Title: Astn2, Astrotactin-2 in Mus musculus

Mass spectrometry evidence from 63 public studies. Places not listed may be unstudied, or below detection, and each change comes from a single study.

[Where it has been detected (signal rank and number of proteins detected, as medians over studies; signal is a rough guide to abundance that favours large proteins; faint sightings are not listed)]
* cortical GFP-negative cells [#2100 of 4700 (1 study)]
* frontal cortex [#2300 of 5400 (2 studies, 1500 to 3100)]
* cancer-associated fibroblasts [#2400 of 5500 (1 study)]
* hippocampal neurons [#2900 of 8000 (1 study)]
* thalamus [#3200 of 8800 (1 study)]
* striatum [#3500 of 7800 (3 studies, 3200 to 4500)]
* cerebral cortex [#3200 of 6700 (8 studies, middle half 2700 to 3900)]
* prefrontal cortex [#3000 of 5600 (4 studies, 2800 to 3800)]
* brain [#3500 of 6700 (17 studies, middle half 2700 to 4000)]
* dentate gyrus [#3000 of 4700 (1 study)]
* hippocampus [#3600 of 6500 (7 studies, 3100 to 4500)]
* cerebellum [#3500 of 6300 (6 studies, 2300 to 4100)]
* liver [#3700 of 6200 (3 studies, 2000 to 4200)]
* cortical neurons [#4100 of 7300 (2 studies, 2800 to 5400)]
* hypothalamus [#4200 of 7100 (3 studies, 2600 to 4400)]
* small intestine [#4300 of 6900 (1 study)]
* primary neurons [#6300 of 9200 (1 study)]

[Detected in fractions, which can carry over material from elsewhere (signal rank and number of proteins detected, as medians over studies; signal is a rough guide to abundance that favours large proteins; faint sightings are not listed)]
* brain, membranes [#1100 of 4300 (2 studies, 1000 to 1100)]
* cerebral cortex, synaptoneurosomes [#2200 of 8600 (1 study)]

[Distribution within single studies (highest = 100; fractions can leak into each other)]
* kidney 100, liver 89, brain 49

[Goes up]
* cultured dorsal root ganglion explants of adult wild-type mice; oxaliplatin (25 uM, 48 h) vs vehicle: 1.5x (n=4)
* isolated glomeruli of mice; podocyte-specific Thsd7a knockout vs wild type, both injected with control IgG: 1.7x (n=8)

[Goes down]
* cerebellum of P21 mice; Astn2 knockout vs wild type: 2.2x (n=7)
* CD11b-positive microglia isolated from cerebrum of mice; APP NL-G-F knock-in vs wild type, 12 months old: 2.9x (n=3)

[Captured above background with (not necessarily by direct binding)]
* biotin-labeled proteins enriched from mouse cerebellum after in vivo photo-proximity labeling with GRID2 nanobody Nb381-DBF and labeling reagent 3 (Hyd-PEG4-dBt); light irradiation (100 mA) vs no light: 3.2x (n=2)
* biotin-labeled proteins enriched from mouse cerebellum after in vivo photo-proximity labeling with GRID2 nanobody Nb381-DBF and labeling reagent 3 (Hyd-PEG4-dBt); light irradiation (50 mA) vs no light: 3x (n=2)
* biotin-labeled proteins enriched from mouse cerebellum after in vivo photo-proximity labeling with labeling reagent 2; Nb381-DBF (GRID2-targeted) vs MBF-COOH photosensitizer: quantified only in Nb381-DBF (n=2)
* biotinylated proteins captured from hippocampal CA1 of mice; PSD95-TurboID in stratum radiatum vs control TurboID: 2.9x (n=4)
* primary hippocampal neurons from wild-type neonatal mice cultured to DIV12, biotinylated by antibody-guided proximity labeling; anti-IgLON5 antibody-induced IgLON5 cluster proximity labeling vs control IgG labeling: 2.5x (n=4)

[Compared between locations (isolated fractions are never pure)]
* Mus musculus; dorsal spinal cord vs dorsal root ganglia: 1.7x higher (n=6)
* Mus musculus; kidney vs brain: 2x higher (n=2)
* Mus musculus; liver vs brain: 1.8x higher (n=2)

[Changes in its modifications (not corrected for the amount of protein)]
* S389 phosphorylation (Q80Z10): cortex of 4-6 week-old mice; TrkC D240A;D242A knock-in vs wild type: 1.3x higher (n=4)